Title: proC (Pyrroline-5-carboxylate reductase) in Mycolicibacterium smegmatis

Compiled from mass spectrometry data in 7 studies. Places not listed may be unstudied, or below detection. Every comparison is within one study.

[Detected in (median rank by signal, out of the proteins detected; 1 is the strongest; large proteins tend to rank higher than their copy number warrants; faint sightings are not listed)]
  cultured cells; no. 300 of 3200 (6 studies, 190 to 1500)

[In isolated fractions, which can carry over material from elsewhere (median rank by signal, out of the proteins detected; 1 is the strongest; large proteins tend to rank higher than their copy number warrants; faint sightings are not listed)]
  cultured cells, ribosomes; no. 300 of 3100 (1 study)
  cultured cells, soluble fraction; no. 340 of 1600 (1 study)